== Tc00.1047053510879.110 – Ribosomal protein L3, putative, Trypanosoma cruzi ==

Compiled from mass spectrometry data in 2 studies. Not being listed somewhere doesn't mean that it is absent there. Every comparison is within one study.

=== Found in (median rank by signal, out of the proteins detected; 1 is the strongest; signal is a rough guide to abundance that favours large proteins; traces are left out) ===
• epimastigotes	rank 170 of 7500 (1 study)
• cultured cells	rank 120 of 1900 (1 study)
• amastigotes	rank 190 of 4700 (1 study)
• cultured cells	rank 150 of 1900 (1 study)
• trypomastigotes	rank 400 of 3400 (1 study)